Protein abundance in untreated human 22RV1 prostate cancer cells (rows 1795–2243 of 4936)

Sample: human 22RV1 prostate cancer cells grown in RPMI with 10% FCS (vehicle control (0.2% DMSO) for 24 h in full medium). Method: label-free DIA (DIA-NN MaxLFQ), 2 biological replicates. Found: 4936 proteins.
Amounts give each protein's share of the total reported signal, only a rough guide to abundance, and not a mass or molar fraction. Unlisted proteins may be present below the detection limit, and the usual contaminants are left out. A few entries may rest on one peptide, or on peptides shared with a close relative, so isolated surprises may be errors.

* STX5 Syntaxin-5: 61 ppm
* NUP107 Nuclear pore complex protein Nup107: 61 ppm
* PNKD Probable thioesterase PNKD: 61 ppm
* NFIC Nuclear factor 1 C-type: 61 ppm
* EIF2A Eukaryotic translation initiation factor 2A: 61 ppm
* DNAJB6 DnaJ homolog subfamily B member 6: 61 ppm
* CTSH Pro-cathepsin H: 61 ppm
* LRRFIP2 Leucine-rich repeat flightless-interacting protein 2: 61 ppm
* TMEM160 Transmembrane protein 160: 61 ppm
* RBM17 Splicing factor 45: 61 ppm
* NDUFS1 NADH-ubiquinone oxidoreductase 75 kDa subunit, mitochondrial: 61 ppm
* CDC123 Translation initiation factor eIF2 assembly protein: 61 ppm
* PWP1 Periodic tryptophan protein 1 homolog: 61 ppm
* BSDC1 BSD domain-containing protein 1: 61 ppm
* DCUN1D1 DCN1-like protein 1: 61 ppm
* MLEC Malectin: 61 ppm
* NUP214 Nuclear pore complex protein Nup214: 61 ppm
* MCCC2 Methylcrotonoyl-CoA carboxylase beta chain, mitochondrial: 61 ppm
* EFTUD2 116 kDa U5 small nuclear ribonucleoprotein component: 61 ppm
* RNASEH2A Ribonuclease H2 subunit A: 61 ppm
* DCUN1D5 DCN1-like protein 5: 61 ppm
* DCP1A mRNA-decapping enzyme 1A: 61 ppm
* JCHAIN Immunoglobulin J chain: 61 ppm
* SMIM15 Small integral membrane protein 15: 60 ppm
* MT-ATP6 ATP synthase F(0) complex subunit a: 60 ppm, found in 1 of 2
* ARSA Arylsulfatase A: 60 ppm
* ATP5F1E/ATP5F1EP2 ATP synthase F(1) complex subunit epsilon, mitochondrial: 60 ppm
* NCSTN Nicastrin: 60 ppm
* OGFOD1 Prolyl 3-hydroxylase OGFOD1: 60 ppm, found in 1 of 2
* GLA Alpha-galactosidase A: 60 ppm
* EIF3I Eukaryotic translation initiation factor 3 subunit I: 60 ppm
* SNRNP200 U5 small nuclear ribonucleoprotein 200 kDa helicase: 60 ppm
* GTF2B Transcription initiation factor IIB: 60 ppm
* ATOX1 Copper transport protein ATOX1: 60 ppm
* CFAP20 Cilia- and flagella-associated protein 20: 60 ppm
* CDC73 Parafibromin: 60 ppm
* JUN Transcription factor Jun: 59 ppm
* XPO1 Exportin-1: 59 ppm
* TBC1D8 TBC1 domain family member 8: 59 ppm, found in 1 of 2
* PPAN Suppressor of SWI4 1 homolog: 59 ppm
* MTX3 Metaxin-3: 59 ppm
* SLC25A4 ADP/ATP translocase 1: 59 ppm
* SCML2 Sex comb on midleg-like protein 2: 59 ppm
* GCN1 Stalled ribosome sensor GCN1: 59 ppm
* TTC4 Tetratricopeptide repeat protein 4: 59 ppm
* GABARAPL2 Gamma-aminobutyric acid receptor-associated protein-like 2: 59 ppm
* ATF1 Cyclic AMP-dependent transcription factor ATF-1: 59 ppm
* MYL4 Myosin light chain 4: 59 ppm
* NSF Vesicle-fusing ATPase: 59 ppm
* RNF181 E3 ubiquitin-protein ligase RNF181: 59 ppm
* SEC61A1 Protein transport protein Sec61 subunit alpha isoform 1: 59 ppm
* ITGAV Integrin alpha-V: 59 ppm
* RMDN3 Regulator of microtubule dynamics protein 3: 59 ppm
* HM13 Signal peptide peptidase: 59 ppm
* SCRIB Protein scribble homolog: 59 ppm
* SPC24 Kinetochore protein Spc24: 58 ppm
* LSM2 U6 snRNA-associated Sm-like protein LSm2: 58 ppm
* KMT2D Histone-lysine N-methyltransferase 2D: 58 ppm, found in 1 of 2
* MAP1LC3B2/MAP1LC3B Microtubule-associated protein 1 light chain 3 beta 2: 58 ppm
* CD58 Lymphocyte function-associated antigen 3: 58 ppm
* ADH5 Alcohol dehydrogenase class-3: 58 ppm
* S100A16 Protein S100-A16: 58 ppm
* PAIP2 Polyadenylate-binding protein-interacting protein 2: 58 ppm
* ACOX1 Peroxisomal acyl-coenzyme A oxidase 1: 58 ppm
* SETD7 Histone-lysine N-methyltransferase SETD7: 58 ppm
* SMARCC2 SWI/SNF complex subunit SMARCC2: 58 ppm
* PSMD14 26S proteasome non-ATPase regulatory subunit 14: 58 ppm
* RPL36 Large ribosomal subunit protein eL36: 58 ppm
* EIF1B/EIF1 Eukaryotic translation initiation factor 1b: 58 ppm
* MYH4 Myosin-4: 58 ppm
* PAK4 Serine/threonine-protein kinase PAK 4: 58 ppm
* SCGB2A1 Mammaglobin-B: 58 ppm
* RBFOX2 RNA binding protein fox-1 homolog 2: 58 ppm
* SKIC8 Superkiller complex protein 8: 58 ppm
* HUWE1 E3 ubiquitin-protein ligase HUWE1: 58 ppm
* EMC4 ER membrane protein complex subunit 4: 58 ppm
* HSPA1L Heat shock 70 kDa protein 1-like: 58 ppm, found in 1 of 2
* REXO2 Oligoribonuclease, mitochondrial: 58 ppm
* ITGB5 Integrin beta-5: 58 ppm
* DUSP3 Dual specificity protein phosphatase 3: 58 ppm
* MTR Methionine synthase: 57 ppm, found in 1 of 2
* CARS1 Cysteine--tRNA ligase, cytoplasmic: 57 ppm
* PABPC4 Polyadenylate-binding protein 4: 57 ppm
* AGL Glycogen debranching enzyme: 57 ppm
* TOLLIP Toll-interacting protein: 57 ppm
* BRD9 Bromodomain-containing protein 9: 57 ppm
* RAB18 Ras-related protein Rab-18: 57 ppm
* SF3B3 Splicing factor 3B subunit 3: 57 ppm
* HYPK Huntingtin-interacting protein K: 57 ppm
* GSTT1 Glutathione S-transferase theta-1: 57 ppm
* CKAP2 Cytoskeleton-associated protein 2: 57 ppm
* SMARCA5 SWI/SNF-related matrix-associated actin-dependent regulator of chromatin subfamily A member 5: 57 ppm
* CCDC12 Coiled-coil domain-containing protein 12: 57 ppm
* TAF9 Transcription initiation factor TFIID subunit 9: 57 ppm
* EPS8 Epidermal growth factor receptor kinase substrate 8: 57 ppm
* PDLIM5 PDZ and LIM domain protein 5: 56 ppm
* LYSMD2 LysM and putative peptidoglycan-binding domain-containing protein 2: 56 ppm
* FAM50A Protein FAM50A: 56 ppm
* MCM5 DNA replication licensing factor MCM5: 56 ppm
* UBE2C Ubiquitin-conjugating enzyme E2 C: 56 ppm
* NAE1 NEDD8-activating enzyme E1 regulatory subunit: 56 ppm
* JAGN1 Protein jagunal homolog 1: 56 ppm
* NOLC1 Nucleolar and coiled-body phosphoprotein 1: 56 ppm
* SNRPE Small nuclear ribonucleoprotein E: 56 ppm
* ARFIP1 Arfaptin-1: 56 ppm
* YARS2 Tyrosine--tRNA ligase, mitochondrial: 56 ppm
* PSMD1 26S proteasome non-ATPase regulatory subunit 1: 56 ppm
* PFKL ATP-dependent 6-phosphofructokinase, liver type: 56 ppm
* GEMIN8 Gem-associated protein 8: 56 ppm
* COPS5 COP9 signalosome complex subunit 5: 56 ppm
* GOLGA7 Golgin subfamily A member 7: 56 ppm
* BCOR BCL-6 corepressor: 56 ppm
* CDK2 Cyclin-dependent kinase 2: 56 ppm
* PTP4A2 Protein tyrosine phosphatase type IVA 2: 56 ppm
* MRI1 Methylthioribose-1-phosphate isomerase: 56 ppm
* TIPIN TIMELESS-interacting protein: 56 ppm
* CPSF7 Cleavage and polyadenylation specificity factor subunit 7: 56 ppm
* AKAP1 A-kinase anchor protein 1, mitochondrial: 56 ppm
* ETHE1 Persulfide dioxygenase ETHE1, mitochondrial: 56 ppm
* UBE2H Ubiquitin-conjugating enzyme E2 H: 56 ppm
* PUS7 Pseudouridylate synthase 7 homolog: 56 ppm
* TGOLN2 Trans-Golgi network integral membrane protein 2: 56 ppm
* PRPF31 U4/U6 small nuclear ribonucleoprotein Prp31: 56 ppm
* ARL1 ADP-ribosylation factor-like protein 1: 56 ppm
* MRPS17 Small ribosomal subunit protein uS17m: 55 ppm
* PSMB5 Proteasome subunit beta type-5: 55 ppm
* NACC1 Nucleus accumbens-associated protein 1: 55 ppm
* BYSL Bystin: 55 ppm
* MRPS18B Small ribosomal subunit protein mS40: 55 ppm
* HDHD2 Haloacid dehalogenase-like hydrolase domain-containing protein 2: 55 ppm
* NUCB1 Nucleobindin-1: 55 ppm
* LZTFL1 Leucine zipper transcription factor-like protein 1: 55 ppm
* PLEKHF2 Pleckstrin homology domain-containing family F member 2: 55 ppm
* HLA-C HLA class I histocompatibility antigen, C alpha chain: 55 ppm
* ZNF24 Zinc finger protein 24: 55 ppm
* MCM6 DNA replication licensing factor MCM6: 55 ppm
* NME6 Nucleoside diphosphate kinase 6: 55 ppm
* MACROH2A2 Core histone macro-H2A.2: 55 ppm
* UNC45A Protein unc-45 homolog A: 55 ppm
* POR NADPH--cytochrome P450 reductase: 55 ppm
* KCT2 Keratinocyte-associated transmembrane protein 2: 55 ppm
* PPP1R7 Protein phosphatase 1 regulatory subunit 7: 55 ppm
* UFD1 Ubiquitin recognition factor in ER-associated degradation protein 1: 55 ppm
* BUD23 18S rRNA (guanine-N(7))-methyltransferase: 55 ppm
* MAPK3 Mitogen-activated protein kinase 3: 54 ppm
* MCM3 DNA replication licensing factor MCM3: 54 ppm
* CLPX ATP-dependent clpX-like chaperone, mitochondrial: 54 ppm
* SMAP2 Stromal membrane-associated protein 2: 54 ppm
* LSM14B Protein LSM14 homolog B: 54 ppm
* PHPT1 14 kDa phosphohistidine phosphatase: 54 ppm
* NELFCD Negative elongation factor C/D: 54 ppm
* ATAD3A ATPase family AAA domain-containing protein 3A: 54 ppm
* SEPTIN7 Septin-7: 54 ppm
* CWC22 Pre-mRNA-splicing factor CWC22 homolog: 54 ppm
* RPS24 Small ribosomal subunit protein eS24: 54 ppm
* MYH7 Myosin-7: 54 ppm
* DRG1 Developmentally-regulated GTP-binding protein 1: 54 ppm
* EHD4 EH domain-containing protein 4: 54 ppm
* NCAPH Condensin complex subunit 2: 54 ppm
* TSNAX Translin-associated protein X: 54 ppm
* CSRP1 Cysteine and glycine-rich protein 1: 54 ppm
* FAF2 FAS-associated factor 2: 54 ppm
* RING1 E3 ubiquitin-protein ligase RING1: 54 ppm
* TIMM21 Mitochondrial import inner membrane translocase subunit Tim21: 54 ppm
* KPNA4 Importin subunit alpha-3: 54 ppm
* COASY Bifunctional coenzyme A synthase: 54 ppm
* RRM2 Ribonucleoside-diphosphate reductase subunit M2: 54 ppm
* CLUH Clustered mitochondria protein homolog: 54 ppm
* RDH11 Retinol dehydrogenase 11: 53 ppm
* RPP38 Ribonuclease P protein subunit p38: 53 ppm
* TMEM214 Transmembrane protein 214: 53 ppm
* C18orf32 UPF0729 protein C18orf32: 53 ppm
* TMEM179B Transmembrane protein 179B: 53 ppm
* SRI Sorcin: 53 ppm
* TMED1 Transmembrane emp24 domain-containing protein 1: 53 ppm
* DPM1 Dolichol-phosphate mannosyltransferase subunit 1: 53 ppm
* IARS2 Isoleucine--tRNA ligase, mitochondrial: 53 ppm
* RNF169 E3 ubiquitin-protein ligase RNF169: 53 ppm
* EVPL Envoplakin: 53 ppm
* PRH1 Salivary acidic proline-rich phosphoprotein 1/2: 53 ppm
* TCEAL4 Transcription elongation factor A protein-like 4: 53 ppm
* CHP1 Calcineurin B homologous protein 1: 53 ppm
* SORD Sorbitol dehydrogenase: 53 ppm
* CRK Adapter molecule crk: 53 ppm
* ADI1 Acireductone dioxygenase: 53 ppm
* MRTO4 mRNA turnover protein 4 homolog: 53 ppm
* WDR74 WD repeat-containing protein 74: 53 ppm
* ALDH1A1 Aldehyde dehydrogenase 1A1: 53 ppm
* ATP6V0D1 V-type proton ATPase subunit d 1: 53 ppm
* GTF2E2 Transcription initiation factor IIE subunit beta: 53 ppm
* LY6D Lymphocyte antigen 6D: 53 ppm, found in 1 of 2
* ARHGEF40 Rho guanine nucleotide exchange factor 40: 53 ppm, found in 1 of 2
* HIGD2A HIG1 domain family member 2A, mitochondrial: 53 ppm
* LIG1 DNA ligase 1: 53 ppm
* UBE2J1 Ubiquitin-conjugating enzyme E2 J1: 52 ppm
* CETN2 Centrin-2: 52 ppm
* ABCE1 ATP-binding cassette sub-family E member 1: 52 ppm
* PLS1 Plastin-1: 52 ppm
* LYRM7 Complex III assembly factor LYRM7: 52 ppm
* RPL18A Large ribosomal subunit protein eL20: 52 ppm
* PPP2R2A Serine/threonine-protein phosphatase 2A 55 kDa regulatory subunit B alpha isoform: 52 ppm
* TRMT10C tRNA methyltransferase 10 homolog C: 52 ppm
* TK1 Thymidine kinase, cytosolic: 52 ppm
* NFYA Nuclear transcription factor Y subunit alpha: 52 ppm
* WAC WW domain-containing adapter protein with coiled-coil: 52 ppm
* MTAP S-methyl-5'-thioadenosine phosphorylase: 52 ppm
* SRXN1 Sulfiredoxin-1: 52 ppm
* ANP32A Acidic leucine-rich nuclear phosphoprotein 32 family member A: 52 ppm
* B3GAT3 Galactosylgalactosylxylosylprotein 3-beta-glucuronosyltransferase 3: 52 ppm
* MYH8 Myosin-8: 52 ppm
* BHLHA9 Class A basic helix-loop-helix protein 9: 52 ppm, found in 1 of 2
* PTS 6-pyruvoyl tetrahydrobiopterin synthase: 52 ppm
* CFAP298 Cilia- and flagella-associated protein 298: 52 ppm
* PARD6B Partitioning defective 6 homolog beta: 52 ppm
* DHRS4 Dehydrogenase/reductase SDR family member 4: 52 ppm
* ADAM10 Disintegrin and metalloproteinase domain-containing protein 10: 52 ppm
* BROX BRO1 domain-containing protein BROX: 52 ppm
* EPN1 Epsin-1: 52 ppm
* MIEN1 Migration and invasion enhancer 1: 52 ppm
* NSL1 Kinetochore-associated protein NSL1 homolog: 51 ppm
* OXA1L Mitochondrial inner membrane protein OXA1L: 51 ppm
* CCDC124 Coiled-coil domain-containing protein 124: 51 ppm
* NAA20 N-alpha-acetyltransferase 20: 51 ppm
* PDHX Pyruvate dehydrogenase protein X component, mitochondrial: 51 ppm
* ATN1 Atrophin-1: 51 ppm
* PTRHD1 Putative peptidyl-tRNA hydrolase PTRHD1: 51 ppm
* ARPC5L Actin-related protein 2/3 complex subunit 5-like protein: 51 ppm
* PKLR Pyruvate kinase PKLR: 51 ppm, found in 1 of 2
* TXNRD2 Thioredoxin reductase 2, mitochondrial: 51 ppm
* NUP43 Nucleoporin Nup43: 51 ppm
* FMOD Fibromodulin: 51 ppm
* SMS Spermine synthase: 51 ppm
* MED24 Mediator of RNA polymerase II transcription subunit 24: 51 ppm
* EPHX1 Epoxide hydrolase 1: 51 ppm
* RAP1GDS1 Rap1 GTPase-GDP dissociation stimulator 1: 51 ppm
* PDCD4 Programmed cell death protein 4: 51 ppm
* SRP54 Signal recognition particle subunit SRP54: 51 ppm
* NUP93 Nuclear pore complex protein Nup93: 51 ppm
* KNSTRN Small kinetochore-associated protein: 50 ppm
* SERPINB1 Leukocyte elastase inhibitor: 50 ppm
* TMEM109 Voltage-gated monoatomic cation channel TMEM109: 50 ppm
* TOM1L2 TOM1-like protein 2: 50 ppm
* IQSEC2 IQ motif and SEC7 domain-containing protein 2: 50 ppm
* PFDN1 Prefoldin subunit 1: 50 ppm
* GFPT1 Glutamine--fructose-6-phosphate aminotransferase [isomerizing] 1: 50 ppm
* RABGEF1 Rab5 GDP/GTP exchange factor: 50 ppm, found in 1 of 2
* HSDL2 Hydroxysteroid dehydrogenase-like protein 2: 50 ppm
* PEX11B Peroxisomal membrane protein 11B: 50 ppm
* ELAVL2 ELAV-like protein 2: 50 ppm
* EIF4A2 Eukaryotic initiation factor 4A-II: 50 ppm
* GPX8 Probable glutathione peroxidase 8: 50 ppm
* EXOSC5 Exosome complex component RRP46: 50 ppm
* PNPT1 Polyribonucleotide nucleotidyltransferase 1, mitochondrial: 50 ppm
* ALDH16A1 Aldehyde dehydrogenase family 16 member A1: 50 ppm
* SUSD2 Sushi domain-containing protein 2: 50 ppm
* MRPS6 Small ribosomal subunit protein bS6m: 50 ppm
* RNMT mRNA cap guanine-N(7) methyltransferase: 50 ppm
* ESCO1 N-acetyltransferase ESCO1: 50 ppm, found in 1 of 2
* CCS Copper chaperone for superoxide dismutase: 50 ppm
* PNKP Bifunctional polynucleotide phosphatase/kinase: 50 ppm
* IFT27 Intraflagellar transport protein 27 homolog: 49 ppm
* NUDT16 U8 snoRNA-decapping enzyme: 49 ppm
* SH3BP1 SH3 domain-binding protein 1: 49 ppm
* PSMD6 26S proteasome non-ATPase regulatory subunit 6: 49 ppm
* ARID1A AT-rich interactive domain-containing protein 1A: 49 ppm
* COX20 Cytochrome c oxidase assembly protein COX20, mitochondrial: 49 ppm
* GAMT Guanidinoacetate N-methyltransferase: 49 ppm
* THBS1 Thrombospondin-1: 49 ppm
* CPOX Oxygen-dependent coproporphyrinogen-III oxidase, mitochondrial: 49 ppm
* NDUFA11 NADH dehydrogenase [ubiquinone] 1 alpha subcomplex subunit 11: 49 ppm, found in 1 of 2
* GPHN Gephyrin: 49 ppm
* CEMIP Cell migration-inducing and hyaluronan-binding protein: 49 ppm
* MAP2K1 Dual specificity mitogen-activated protein kinase kinase 1: 49 ppm
* MAP7 Ensconsin: 49 ppm
* PDCD6 Programmed cell death protein 6: 49 ppm
* MRPL1 Large ribosomal subunit protein uL1m: 49 ppm
* POU2F1 POU domain, class 2, transcription factor 1: 49 ppm
* CBL E3 ubiquitin-protein ligase CBL: 49 ppm
* LYPLAL1 Lysophospholipase-like protein 1: 49 ppm
* CCDC117 Coiled-coil domain-containing protein 117: 49 ppm
* NPM2 Nucleoplasmin-2: 49 ppm
* DNMBP Dynamin-binding protein: 49 ppm
* CEACAM6 Cell adhesion molecule CEACAM6: 48 ppm
* PSMD3 26S proteasome non-ATPase regulatory subunit 3: 48 ppm
* EMC6 ER membrane protein complex subunit 6: 48 ppm
* RRP12 RRP12-like protein: 48 ppm
* ADO 2-aminoethanethiol dioxygenase: 48 ppm
* RFC3 Replication factor C subunit 3: 48 ppm
* XPNPEP3 Xaa-Pro aminopeptidase 3: 48 ppm
* WASH6P WAS protein family homolog 6: 48 ppm
* MRPL58 Large ribosomal subunit protein mL62: 48 ppm
* BRAT1 Integrator complex assembly factor BRAT1: 48 ppm
* U2AF1 Splicing factor U2AF 35 kDa subunit: 48 ppm
* SARS2 Serine--tRNA ligase, mitochondrial: 48 ppm
* SSR3 Translocon-associated protein subunit gamma: 48 ppm
* MACROD1 ADP-ribose glycohydrolase MACROD1: 48 ppm
* NECAP1 Adaptin ear-binding coat-associated protein 1: 48 ppm
* COX7C Cytochrome c oxidase subunit 7C, mitochondrial: 48 ppm
* SEC23B Protein transport protein Sec23B: 48 ppm
* TMEM192 Transmembrane protein 192: 48 ppm
* PUF60 Poly(U)-binding-splicing factor PUF60: 48 ppm
* ATP6V1H V-type proton ATPase subunit H: 48 ppm
* CDT1 DNA replication factor Cdt1: 48 ppm
* ZFAND6 AN1-type zinc finger protein 6: 48 ppm
* COPB1 Coatomer subunit beta: 48 ppm
* CHST14 Carbohydrate sulfotransferase 14: 48 ppm
* RANBP9 Ran-binding protein 9: 48 ppm
* MBD2 Methyl-CpG-binding domain protein 2: 48 ppm
* BUB3 Mitotic checkpoint protein BUB3: 48 ppm
* MTA2 Metastasis-associated protein MTA2: 48 ppm
* CNOT4 CCR4-NOT transcription complex subunit 4: 48 ppm
* UBA3 NEDD8-activating enzyme E1 catalytic subunit: 47 ppm
* MBOAT7 Membrane-bound acylglycerophosphatidylinositol O-acyltransferase MBOAT7: 47 ppm
* ST3GAL1 CMP-N-acetylneuraminate-beta-galactosamide-alpha-2,3-sialyltransferase 1: 47 ppm
* PAK1 Serine/threonine-protein kinase PAK 1: 47 ppm
* SMC5 Structural maintenance of chromosomes protein 5: 47 ppm
* ITPK1 Inositol-tetrakisphosphate 1-kinase: 47 ppm
* NUDCD2 NudC domain-containing protein 2: 47 ppm
* PEF1 Peflin: 47 ppm
* RAB8A Ras-related protein Rab-8A: 47 ppm
* RPS26 Small ribosomal subunit protein eS26: 47 ppm, found in 1 of 2
* IARS1 Isoleucine--tRNA ligase, cytoplasmic: 47 ppm
* SLK STE20-like serine/threonine-protein kinase: 47 ppm
* ADSL Adenylosuccinate lyase: 47 ppm
* HNRNPH2 Heterogeneous nuclear ribonucleoprotein H2: 47 ppm
* PDF Peptide deformylase, mitochondrial: 47 ppm, found in 1 of 2
* ZNF830 Zinc finger protein 830: 47 ppm
* AVEN Cell death regulator Aven: 47 ppm
* VAMP2 Vesicle-associated membrane protein 2: 47 ppm
* TSFM Elongation factor Ts, mitochondrial: 47 ppm
* POLR2E DNA-directed RNA polymerases I, II, and III subunit RPABC1: 47 ppm
* COL6A1 Collagen alpha-1(VI) chain: 47 ppm
* NUSAP1 Nucleolar and spindle-associated protein 1: 47 ppm
* PWP2 Periodic tryptophan protein 2 homolog: 47 ppm
* USF2 Upstream stimulatory factor 2: 47 ppm
* YKT6 Synaptobrevin homolog YKT6: 47 ppm
* ANPEP Aminopeptidase N: 47 ppm, found in 1 of 2
* SLC25A11 Mitochondrial 2-oxoglutarate/malate carrier protein: 47 ppm
* SUPT4H1 Transcription elongation factor SPT4: 47 ppm
* PSMG2 Proteasome assembly chaperone 2: 47 ppm
* DHRS7 Dehydrogenase/reductase SDR family member 7: 47 ppm
* A2ML1 Alpha-2-macroglobulin-like protein 1: 47 ppm
* PVALB Parvalbumin alpha: 47 ppm
* MCM2 DNA replication licensing factor MCM2: 46 ppm
* MYL11 Myosin regulatory light chain 11: 46 ppm
* STX3 Syntaxin-3: 46 ppm
* TRPT1 tRNA 2'-phosphotransferase 1: 46 ppm
* STX1A Syntaxin-1A: 46 ppm
* ADGRE5 Adhesion G protein-coupled receptor E5: 46 ppm
* CEBPZ CCAAT/enhancer-binding protein zeta: 46 ppm
* TFAP2D Transcription factor AP-2-delta: 46 ppm, found in 1 of 2
* PHAX Phosphorylated adapter RNA export protein: 46 ppm
* TMED5 Transmembrane emp24 domain-containing protein 5: 46 ppm
* DNAJC8 DnaJ homolog subfamily C member 8: 46 ppm
* TPPP Tubulin polymerization-promoting protein: 46 ppm
* PRB2 Basic salivary proline-rich protein 2: 46 ppm
* CKAP5 Cytoskeleton-associated protein 5: 46 ppm
* SYNE2 Nesprin-2: 46 ppm
* FOXRED1 FAD-dependent oxidoreductase domain-containing protein 1: 46 ppm
* COL1A1 Collagen alpha-1(I) chain: 46 ppm
* GNL3 Guanine nucleotide-binding protein-like 3: 46 ppm
* TMED2 Transmembrane emp24 domain-containing protein 2: 46 ppm
* POLB DNA polymerase beta: 46 ppm
* GET4 Golgi to ER traffic protein 4 homolog: 46 ppm
* IQGAP1 Ras GTPase-activating-like protein IQGAP1: 46 ppm
* PXMP2 Peroxisomal membrane protein 2: 45 ppm
* TTI2 TELO2-interacting protein 2: 45 ppm
* PIK3R4 Phosphoinositide 3-kinase regulatory subunit 4: 45 ppm, found in 1 of 2
* SCAMP1 Secretory carrier-associated membrane protein 1: 45 ppm
* NDUFS6 NADH dehydrogenase [ubiquinone] iron-sulfur protein 6, mitochondrial: 45 ppm
* FNBP1L Formin-binding protein 1-like: 45 ppm
* GALNT7 N-acetylgalactosaminyltransferase 7: 45 ppm
* SLAIN1 SLAIN motif-containing protein 1: 45 ppm
* TMEM256 Transmembrane protein 256: 45 ppm, found in 1 of 2
* NECTIN1 Nectin-1: 45 ppm
* FAM120A Constitutive coactivator of PPAR-gamma-like protein 1: 45 ppm
* ALDH18A1 Delta-1-pyrroline-5-carboxylate synthase: 45 ppm
* GSPT1 Eukaryotic peptide chain release factor GTP-binding subunit ERF3A: 45 ppm
* TNPO2 Transportin-2: 45 ppm
* NHERF2 Na(+)/H(+) exchange regulatory cofactor NHE-RF2: 45 ppm
* AAGAB Alpha- and gamma-adaptin-binding protein p34: 45 ppm
* CAD Multifunctional protein CAD: 45 ppm
* XPNPEP1 Xaa-Pro aminopeptidase 1: 45 ppm
* ARHGEF5 Rho guanine nucleotide exchange factor 5: 45 ppm
* SEPTIN11 Septin-11: 45 ppm
* RAP2B Ras-related protein Rap-2b: 45 ppm
* SMARCB1 SWI/SNF-related matrix-associated actin-dependent regulator of chromatin subfamily B member 1: 45 ppm
* NT5C3A Cytosolic 5'-nucleotidase 3A: 45 ppm
* HEBP1 Heme-binding protein 1: 44 ppm
* TST Thiosulfate sulfurtransferase: 44 ppm
* ARVCF Splicing regulator ARVCF: 44 ppm
* PRRC2A Protein PRRC2A: 44 ppm
* TM9SF3 Transmembrane 9 superfamily member 3: 44 ppm
* EPS15 Epidermal growth factor receptor substrate 15: 44 ppm
* C1orf122 Uncharacterized protein C1orf122: 44 ppm
* PSMD12 26S proteasome non-ATPase regulatory subunit 12: 44 ppm
* TRAPPC6A Trafficking protein particle complex subunit 6A: 44 ppm
* UGGT1 UDP-glucose:glycoprotein glucosyltransferase 1: 44 ppm
* VASN Vasorin: 44 ppm
* MRPL39 Large ribosomal subunit protein mL39: 44 ppm
* DIP2B Disco-interacting protein 2 homolog B: 44 ppm
* SAMD4B Protein Smaug homolog 2: 44 ppm
* LTBR Tumor necrosis factor receptor superfamily member 3: 44 ppm
* CHAF1B Chromatin assembly factor 1 subunit B: 44 ppm
* GATAD2A Transcriptional repressor p66-alpha: 44 ppm
* TRAPPC5 Trafficking protein particle complex subunit 5: 44 ppm
* FAM210A Protein FAM210A: 44 ppm
* POGLUT1 Protein O-glucosyltransferase 1: 44 ppm
* RCC2 Protein RCC2: 44 ppm
* TOM1 Target of Myb1 membrane trafficking protein: 44 ppm
* ISOC1 Isochorismatase domain-containing protein 1: 44 ppm
* NUP210 Nuclear pore membrane glycoprotein 210: 44 ppm
* PMPCB Mitochondrial-processing peptidase subunit beta: 44 ppm
* SLC25A13 Electrogenic aspartate/glutamate antiporter SLC25A13, mitochondrial: 44 ppm
* BAD Bcl2-associated agonist of cell death: 44 ppm
* AFTPH Aftiphilin: 44 ppm
* MARS2 Methionine--tRNA ligase, mitochondrial: 44 ppm
* U2AF2 Splicing factor U2AF 65 kDa subunit: 44 ppm
* APMAP Adipocyte plasma membrane-associated protein: 44 ppm
* USP7 Ubiquitin carboxyl-terminal hydrolase 7: 44 ppm
* NUP42 Nucleoporin NUP42: 44 ppm
* SEC24C Protein transport protein Sec24C: 44 ppm
* CHCHD2P9/CHCHD2 Putative coiled-coil-helix-coiled-coil-helix domain-containing protein CHCHD2P9, mitochondrial: 44 ppm
* ACOT1 Acyl-coenzyme A thioesterase 1: 44 ppm
* RRM1 Ribonucleoside-diphosphate reductase large subunit: 43 ppm
* NCAPG Condensin complex subunit 3: 43 ppm
* WRNIP1 ATPase WRNIP1: 43 ppm, found in 1 of 2
* ARMC10 Armadillo repeat-containing protein 10: 43 ppm
* CGGBP1 CGG triplet repeat-binding protein 1: 43 ppm
* C6orf47 Uncharacterized protein C6orf47: 43 ppm
* ACTMAP Actin maturation protease: 43 ppm
* DNAJB12 DnaJ homolog subfamily B member 12: 43 ppm
* ASPH Aspartyl/asparaginyl beta-hydroxylase: 43 ppm
* FMC1 Protein FMC1 homolog: 43 ppm
* RBBP5 Retinoblastoma-binding protein 5: 43 ppm
* SMARCD1 SWI/SNF-related matrix-associated actin-dependent regulator of chromatin subfamily D member 1: 43 ppm
* EXOC6B Exocyst complex component 6B: 43 ppm, found in 1 of 2
* MRPL28 Large ribosomal subunit protein bL28m: 43 ppm
* MOB4 MOB-like protein phocein: 43 ppm, found in 1 of 2
* EXOC7 Exocyst complex component 7: 43 ppm
* RFTN1 Raftlin: 43 ppm
* DSG3 Desmoglein-3: 43 ppm
* U2SURP U2 snRNP-associated SURP motif-containing protein: 43 ppm, found in 1 of 2
* CBS Cystathionine beta-synthase: 43 ppm
* CHORDC1 Cysteine and histidine-rich domain-containing protein 1: 43 ppm
* CCDC90B Coiled-coil domain-containing protein 90B, mitochondrial: 43 ppm
* MED20 Mediator of RNA polymerase II transcription subunit 20: 43 ppm
* GMNN Geminin: 43 ppm
* IMP4 U3 small nucleolar ribonucleoprotein protein IMP4: 43 ppm